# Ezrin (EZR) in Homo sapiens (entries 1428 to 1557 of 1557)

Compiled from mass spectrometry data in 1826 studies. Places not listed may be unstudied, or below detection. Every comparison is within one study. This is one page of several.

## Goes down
* PMA-differentiated human THP-1 macrophages vs human THP-1 cells; PMA-differentiated M0 macrophages vs undifferentiated THP-1 monocytes: 2x (n=3)
* human thymus tissue; type B3 thymoma vs type A thymoma: 2.2x (n=5)
* human UM-Chor1 chordoma cells expressing Cas9; TBXT-inhibiting DARPin D4 vs control DARPin E3_5, both with non-targeting sgRNA: 1.5x (n=3)
* human UM-Chor1 chordoma cells expressing Cas9; TBXT-inhibiting DARPin D4 vs control DARPin E3_5, both with IGFBP3 knockout: 1.5x (n=3)
* urine of adult people; CKD stage 5 vs healthy controls: 4.6x (n=6)
* urine of adult people; CKD stage 5 vs CKD stage 1: 3.2x (n=9)

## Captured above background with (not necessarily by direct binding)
* streptavidin pull-downs from human 16HBE bronchial epithelial cells; CAR-BirA BioID vs control construct: 31x (n=4)
* anti-FLAG pull-downs from human 293 cells transfected with FLAG-AK2 vs anti-FLAG pull-downs from human 293 cells transfected with empty vector; FLAG-AK2 pull-down vs empty vector pull-down, both SDA crosslinked in cells: 2.9x (n=3)
* glutathione-Sepharose pull-downs from human 293T cell lysate; GST-Spike tail (1237-1273) pull-down vs GST alone: 100x (n=3)
* glutathione-Sepharose pull-downs from human 293T cell lysate; GST-Spike distal tail (1255-1273) pull-down vs GST alone: 110x (n=3)
* anti-HA pull-downs from human A549 cells expressing HA-tagged viral proteins; HA-SARS-CoV-2 ORF3 pull-down vs control pull-down: 4.4x (n=4)
* anti-His pull-downs from human A549 lung carcinoma cells transfected with GFP-His-tagged constructs; NCAP-GFP-His pull-down vs GFP-His alone, both untreated: 6.8x (n=3)
* human cerebrospinal fluid peptides in the flow-through of mixed-mode anion exchange glycopeptide enrichment; nanoparticle set A enrichment vs no nanoparticles: 7.8x (n=2)
* streptavidin pull-downs from human cells expressing miniTurbo-OPTN-GFP; biotin labeling vs no biotin, both after bafilomycin A1 pretreatment: 6.9x (n=4)
* streptavidin bead pull-downs from lysates of differentiated human KM571 muscle cells; LNA phosphorothioate SSO pull-down vs beads alone: 5.5x (n=3)
* anti-SOX11 or IgG co-immunoprecipitations from formaldehyde-crosslinked human Granta-519 mantle cell lymphoma cells; SOX11 antibody pull-down vs IgG control: quantified only in Granta SOX11 IP (n=3)
* streptavidin pull-downs of biotinylated nuclear proteins from human HCT116 cells; RBM42-APEX2 pull-down vs parental control without APEX2, both etoposide-treated: 2.5x (n=3)
* immunoprecipitates from parental human HCT116 cells; HUWE1 pull-down vs IgG control, parental cells: 5.8x (n=3)
* immunoprecipitates from human HCT116 cells with the wild-type HUWE1 cysteine re-introduced at the endogenous locus; HUWE1 pull-down vs IgG control, HUWE1-WT cells: 4x (n=3)
* streptavidin pull-downs of biotinylated proteins from human HEK293 cells; APEX2-CFTR WT pull-down vs non-transfected cells: 81x (n=3)
* streptavidin pull-downs of biotinylated proteins from human HEK293 cells; TurboID-CFTR WT pull-down vs non-transfected cells: 7.8x (n=4)
* streptavidin pull-downs of probe-labeled proteins from HEK293 cell lysate; 10 µM P4:30 probe vs DMSO without probe: 2.1x (n=4, technical repeats)
* streptavidin pull-downs of biotinylated proteins from human Flp-In T-REx HEK293 cells; TurboID-TTC5 pull-down vs untagged cells, both DMSO: 2.1x (n=2)
* streptavidin pull-downs of APEX-ABCC4 proximity labeling in ABCC4-knockout HEK293 cells; APEX-ABCC4 vs knockout cells without APEX construct, DMSO-treated: quantified only in ABCC4 DMSO (n=2)
* acyl-biotin exchange streptavidin pull-downs from human HEK293 cells; hydroxylamine-treated (S-palmitoylated protein enrichment) vs no hydroxylamine control: 8.4x (n=4)
* human 293T cells expressing APEX2 alone or APEX2-tagged ER exit site components; APEX2-SEC12 vs APEX2 alone, in parental cells: quantified only in PAR SEC12 (n=4)
* human 293T cells expressing APEX2 alone or APEX2-tagged ER exit site components; APEX2-SEC13 vs APEX2 alone, in parental cells: quantified only in PAR SEC13 (n=4)
* human 293T cells expressing APEX2 alone or APEX2-tagged ER exit site components; APEX2-SEC23B vs APEX2 alone, in parental cells: quantified only in PAR SEC23B (n=4)
* human 293T cells expressing APEX2 alone or APEX2-tagged ER exit site components; APEX2-SEC24A vs APEX2 alone, in parental cells: quantified only in PAR SEC24A (n=4); this study has 7 more such comparisons
* streptavidin pull-downs from human HEK293T cells; miniTurbo-CSNK1G1 (30 min biotin) vs miniTurbo-V5 alone (60 min biotin): quantified only in CK1γ1 bait (n=3)
* click chemistry streptavidin pull-downs (hydroxylamine eluted) from human HEK293T cells; alk-16 labelling vs DMSO, both hydroxylamine eluted: quantified only in alk-16 (n=3)
* streptavidin pull-downs of biotin-labelled proteins from MALT1-knockout Jurkat cells reconstituted with UltraID constructs; UltraID-MALT1 wild type vs UltraID-P2A-MALT1 control: quantified only in UltraID-MALT1 wt (n=3)
* BioID streptavidin pull-downs from human melanoma cells; MCAM-BirA*-HA pull-down vs Lyn11-BirA*-HA pull-down: 2.5x (n=3)
* affinity purifications from human OVCAR5 cells; PPP4R3A-Venus vs Venus alone, V5 control cells, untreated: quantified only in V5 R3A (n=3)
* GFP-Trap pull-downs from human PC3 prostate cancer cells; GFP-PODXL wild type pull-down vs GFP alone: 5x (n=3)
* streptavidin pull-downs from human SH-SY5Y cells stably expressing myc-APEX2-CCNF; APEX2-CCNF biotinylation with biotin-phenol vs without biotin-phenol: 4.9x (n=3)
* nucleic acid affinity pull-downs from lysates of human THP-1 cells; poly(I:C) vs poly(C): 31x (n=4)
* APEX2-FLAG-LC3B proximity-labeling pull-downs of autophagosome-enriched fractions from human U2OS cells; APEX2 biotinylation with H2O2 vs no H2O2 control, both DMSO: 2.4x (n=4)
* streptavidin pull-downs of biotin-phenol-labeled proteins from human UW228 medulloblastoma cells expressing FRS2 fusions; FRS2-APEX2 pull-down vs FRS2-mNeonGreen no-APEX control, in serum-free medium: 7x (n=3)

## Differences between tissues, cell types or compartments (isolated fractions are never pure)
* Homo sapiens; embryonal carcinoma cells vs foreskin fibroblasts: 4.7x higher (n=3)
* Homo sapiens; primary adipocytes vs stromal vascular fraction: 6x lower (n=7)
* guanidine-HCl extracts of thoracic aortic aneurysm tissue from patients; heparin cation exchange peak vs protein extract: 18x higher (n=4)
* Homo sapiens ascites; EV-rich SEC fraction vs bulk protein SEC fraction: 59x higher (n=12)
* Homo sapiens culture medium; CAF secretome vs colorectal cancer cell secretome: 2.1x lower (n=9)
* Homo sapiens cardiac progenitor cells extracellular vesicles; P1 subpopulation vs unfractionated bulk sEVs: 2.5x higher (n=4)
* small extracellular vesicles from human cardiac progenitor cell cultures, SEC-separated; P1 vs P2 subpopulation: 3x higher (n=4)
* Homo sapiens CD4+ T cells; nucleus vs cytosol, resting cells: 3.5x lower (n=3)
* Homo sapiens CD4+ T cells; membrane/organelle fraction vs cytosol, resting cells: 2.4x lower (n=3)
* Homo sapiens; CD8+ T cells vs B cells: 1.7x lower (n=4)
* microdissected layers of human developing neocortex; cortical plate vs ventricular zone: 2.2x lower (n=4, technical repeats)
* Homo sapiens cultured cells; nucleus vs cytoplasm in mock-infected cells: 3.8x lower (n=4)
* conditioned medium of human DiFi colorectal cancer cells; supermeres vs extracellular vesicle pellet, 3D culture: 2x higher (n=3)
* conditioned medium of human DiFi colorectal cancer cells grown in a 3D hollow-fiber bioreactor; non-vesicular fraction vs small EVs: 12x lower (n=4)
* formalin-fixed paraffin-embedded mid-gestation human fetal brain tissue (14-16 gestational weeks); dorsal subventricular zone vs cerebral cortex: 4x higher (n=6)
* Homo sapiens; embryonic stem cells vs foreskin fibroblasts: 4x higher (n=3)
* laser-microdissected epithelial cells from human fallopian tube lesions and high-grade serous carcinoma; FOXJ1-positive vs FOXJ1-negative epithelium: 2x higher (n=25)
* Homo sapiens; fibroblasts vs embryonic stem cells: 2.8x lower (n=3)
* Homo sapiens; fibroblastic focus vs adjacent alveoli: 1.9x lower (n=6)
* laser-capture microdissected formalin-fixed lung tissue from humans; fibroblastic foci vs IPF alveoli: 1.7x lower (n=12)
* Homo sapiens; fibroblasts vs iPSCs: 1.5x lower (n=3)
* Homo sapiens; foreskin fibroblasts vs HS980 embryonic stem cells: 1.4x lower (n=3)
* Homo sapiens foreskin fibroblasts; nuclear vs cytoplasmic fraction, mock-infected: 2.1x higher (n=3)
* Homo sapiens; tumor cell regions vs cancer-associated fibroblast regions: 3.3x higher (n=3)
* Homo sapiens; immortalized HCMEC/D3 cells vs primary HBMVEC: 1.6x higher (n=3)
* Homo sapiens; HCT116 vs HCT15 cells, both with BSA vehicle: 2.6x higher (n=6)
* Homo sapiens HEK293 cells; plasma membrane vs whole cell lysate: 12x higher (n=3)
* Homo sapiens HEK293F cells; nuclear fraction vs cytoplasmic fraction: 3.5x lower (n=4)
* human HEK293T cells expressing cleavable epitope-tagged REEP5; microsomes vs cell lysate: 1.6x lower (n=3)
* human HEK293T cells expressing cleavable epitope-tagged SEC61b; microsomes vs cell lysate: 1.7x lower (n=3)
* Homo sapiens; HepG2 cells vs PH5CH hepatocytes: 2.4x lower (n=3)
* extracellular vesicles from conditioned medium of human Jurkat cells; 30,000 g pellet vs 10,000 g pellet: 1.7x higher (n=3)
* extracellular vesicles from conditioned medium of human Jurkat cells; 100,000 g pellet vs 10,000 g pellet: 1.9x higher (n=3)
* Homo sapiens; KURAMOCHI vs OVSAHO cells: 4.8x higher (n=6)
* sorted cells of the IDH1-mutant astrocytoma-derived line LGG275 after growth factor withdrawal; CD44-negative GLAST-negative oligodendrocyte-like cells vs CD44-positive GLAST-positive astrocyte-like cells: 2.5x lower (n=3)
* Homo sapiens; liver sinusoidal endothelial cells vs hepatocytes: 3.4x higher (n=3)
* extracellular vesicles from human MDA-MB-231 breast cancer cells; MoVes vs small EVs: 1.8x higher (n=3)
* Homo sapiens extracellular vesicles; MDA-MB-453 exosomes vs MCF7 exosomes: 7.8x higher (n=4)
* Homo sapiens; monocytes vs CD8+ T cells: 1.8x lower (n=4)
* Homo sapiens; hSYN1::dTomato+ neurons vs SOX2::EGFP+ progenitors at day 60: 1.5x lower (n=3)
* Homo sapiens; hSYN1::dTomato+ neurons vs SOX2::EGFP+ progenitors at day 90: 1.4x lower (n=3)
* Homo sapiens; stroma vs tumor epithelium: 3.2x lower (n=15)
* Homo sapiens; PC3 vs 22RV1 cells, both vehicle controls in full medium: 5x higher (n=2)
* Homo sapiens; regulatory T cells vs conventional CD4+ T cells: 1.7x higher (n=3)
* Homo sapiens; RKO cells vs iPSCs: 1.7x lower (n=3)
* Homo sapiens; SCC-25 cells vs HSC-6 cells: 2.3x lower (n=3)
* Homo sapiens; tumor cell compartment vs stroma compartment, primary tumor: 2.5x higher (n=12)
* human SW480 colorectal cancer cells; small extracellular vesicles vs cell lysate: 6.3x higher (n=3)
* human SW480 colorectal cancer cells; large extracellular vesicles vs cell lysate: 5.6x higher (n=3)
* human SW620 colorectal cancer cells; small extracellular vesicles vs cell lysate: 6.7x higher (n=3)
* human SW620 colorectal cancer cells; large extracellular vesicles vs cell lysate: 5.1x higher (n=3)
* Homo sapiens; fibroblast-like synoviocytes vs mesenchymal stromal cells: 3.9x lower (n=5)
* Homo sapiens trophectoderm stem cells; extruded nanovesicles vs whole cell lysate: 6x lower (n=5)
* Homo sapiens trophectoderm stem cells; extracellular vesicles vs whole cell lysate: 4.8x higher (n=6)
* Homo sapiens; visceral vs subcutaneous adipose tissue: 3.2x higher (n=32)
* Homo sapiens; whole adipose tissue vs stromal vascular fraction: 1.9x lower (n=7)
* Homo sapiens extracellular vesicles; ZR-75 exosomes vs MCF7 exosomes: 2.8x higher (n=4)

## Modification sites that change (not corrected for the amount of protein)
* K162 acetylation (P15311): human HAP1 cells; HDAC3 knockout with catalytically inactive HDAC3 vs wild type: 1.4x lower (n=3)
* K344 acetylation (P15311): human HAP1 cells; HDAC3 knockout with catalytically inactive HDAC3 vs wild type: 1.4x lower (n=3)
* K357 acetylation (P15311): human HAP1 cells; HDAC2 knockout with catalytically inactive HDAC2 vs wild type: 1.6x lower (n=3)
* K357 acetylation (P15311): human HAP1 cells; HDAC3 knockout with catalytically inactive HDAC3 vs wild type: 1.4x lower (n=3)
* K450 ubiquitylation (GlyGly on lysine) (P15311): left atrial appendage tissue of patients undergoing cardiac valve surgery; atrial fibrillation vs sinus rhythm: 1.5x lower (n=3)
* K60 acetylation (P15311): human HAP1 cells; HDAC3 knockout with catalytically inactive HDAC3 vs wild type: 1.4x lower (n=3)
* S366 phosphorylation (P15311): human ACHN kidney cancer cells with RICTOR shRNA vs human ACHN kidney cancer cells with scrambled shRNA; RICTOR shRNA vs scrambled shRNA, both after ionizing irradiation: 2.6x higher (n=4)
* S413 phosphorylation (P15311): human MIA PaCa-2 pancreatic cancer cells; MRTX1257 (24 h) vs DMSO: 3.1x higher (n=4)
* S535 phosphorylation (P15311): human DLD-1 cells; 10% serum (10 min) vs untreated: 2.5x higher (n=4)
* S535 phosphorylation (P15311): human HaCaT cells; 10% serum (10 min) vs untreated: 2.2x higher (n=4)
* S535 phosphorylation (P15311): human PANC-1 pancreatic carcinoma cells; vvDD-IL2 vaccinia virus infection vs mock: 1.9x higher (n=4)
* S536 phosphorylation (P15311): human cardiac myocytes (HCM) in culture; 10% serum (10 min) vs untreated: 3.3x higher (n=4)
* S536 phosphorylation (P15311): human DLD-1 cells; 10% serum (10 min) vs untreated: 110x higher (n=4)
* S536 phosphorylation (E7EQR4): human RPE-1 retinal pigment epithelial cells; kinase-dead DYRK1A(K188R)-SFB vs wild-type DYRK1A-SFB overexpression: 1.3x higher (n=4)
* S539 phosphorylation (P15311): human A549 cells; HBSS starvation (1 h) vs fed DMEM: 2.6x higher (n=6)
* S539 phosphorylation (P15311): human HaCaT cells; 10% serum (10 min) vs untreated: 6.6x higher (n=4)
* S539 phosphorylation (P15311): human ML-1 cells; 10% serum (10 min) vs untreated: 5.7x higher (n=4)
* S539 phosphorylation (P15311): human PANC-1 pancreatic carcinoma cells; vvDD-IL2 vaccinia virus infection vs mock: 2x higher (n=4)
* S539 phosphorylation (P15311): human pluripotent stem cells differentiating into cerebral organoids; 4 days vs 0 min of differentiation: 1.8x lower (n=4)
* S539 phosphorylation (P15311): human pluripotent stem cells differentiating into cerebral organoids; 8 days vs 0 min of differentiation: 2.3x lower (n=4)
* T332 phosphorylation (P15311): human retinal pigment epithelial cells; USP7 inhibitor (2 h) vs untreated: 1.6x higher (n=3)
* T332 phosphorylation (P15311): human retinal pigment epithelial cells; USP7 inhibitor (4 h) vs untreated: 1.5x higher (n=2)
* T332 phosphorylation (P15311): human retinal pigment epithelial cells; okadaic acid vs untreated: 3.5x higher (n=3)
* T533 phosphorylation (P15311): human cardiac myocytes (HCM) in culture; 10% serum (10 min) vs untreated: 4x lower (n=4)
* T567 phosphorylation (P15311): human MM.1S multiple myeloma cells; z-VAD-FMK added to carfilzomib vs carfilzomib alone: 1.7x lower (n=3)
* Y116 phosphorylation (P15311): human SU-DHL-4 cells; additional 10% serum (10 min) vs untreated: 6.7x higher (n=4)
* Y116 phosphotyrosine (P15311): orthotopic xenograft tumours of human HPAF-II pancreatic cancer cells in NSG mice; ETC-159 (56 h) vs vehicle: 4.7x higher (n=5)
* Y270 phosphotyrosine (P15311): washed blood platelets from healthy adult volunteers; CRP-XL (10 µg/ml, 5 min) vs resting: 1.5x lower (n=5)
* Y291 tyrosine phosphorylation (P15311): human DOHH2 B-cell lymphoma cells; CSK inhibitor (120 min) vs DMSO: 1.6x higher (n=3)
* Y354 phosphorylation (P15311): human BL-2 Burkitt lymphoma cells; 30 min anti-IgM stimulation vs unstimulated, both with DMSO solvent: 12x higher (n=2)
* Y354 phosphotyrosine (P15311): human TMD8 lymphoma cells expressing BTK; pirtobrutinib vs DMSO in wild-type BTK cells: 1.8x higher (n=2)
* Y354 phosphotyrosine (P15311): human TMD8 lymphoma cells expressing BTK; pirtobrutinib vs DMSO in BTK L528W cells: 1.6x higher (n=3)
* Y424 phosphorylation (P15311): human JMSU1 bladder cancer cells; erdafitinib-resistant vs parental: 5.8x higher (n=3)
* Y424 phosphotyrosine (P15311): human TMD8 lymphoma cells expressing BTK; pirtobrutinib vs DMSO in wild-type BTK cells: 1.4x higher (n=2)